Title: Glycine max LOC100500613 (zf-Tim10_DDP domain-containing protein)

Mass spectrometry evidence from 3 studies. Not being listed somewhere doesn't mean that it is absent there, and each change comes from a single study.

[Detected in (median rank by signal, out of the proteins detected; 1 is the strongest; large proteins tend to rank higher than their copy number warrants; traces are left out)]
• seed  rank 740 of 3500 (1 study)
• leaf  rank 2000 of 7200 (1 study)
• root  rank 1900 of 5500 (1 study)

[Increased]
• flooding (2 days) vs non-flooded, in wild type [roots including hypocotyl of 4-day-old soybean seedlings, cultivar Enrei]: 1.8× (n=3)